**Valyl-Valine**

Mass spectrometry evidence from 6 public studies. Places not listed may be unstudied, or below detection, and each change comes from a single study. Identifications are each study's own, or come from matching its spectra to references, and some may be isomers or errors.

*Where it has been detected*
- cultured cells (Beauveria bassiana): 1 study
- intestinal lumen (Homo sapiens): 1 study
- stool (Homo sapiens): 1 study
- A549 cells (Homo sapiens): 1 study
- A549 cells (Homo sapiens with Rickettsia parkeri): 1 study
- feces (Homo sapiens): 1 study
- Fh1fl/fl cells (Mus musculus): 1 study
- Fh1-/- cells (Mus musculus): 1 study
- cecal contents (Mus musculus): 1 study
- cecal contents (Mus musculus with Eggerthella lenta): 1 study
- large intestine contents (Mus musculus): 1 study
- large intestine contents (Mus musculus with Eggerthella lenta): 1 study
- small intestine contents (Mus musculus): 1 study
- small intestine contents (Mus musculus with Eggerthella lenta): 1 study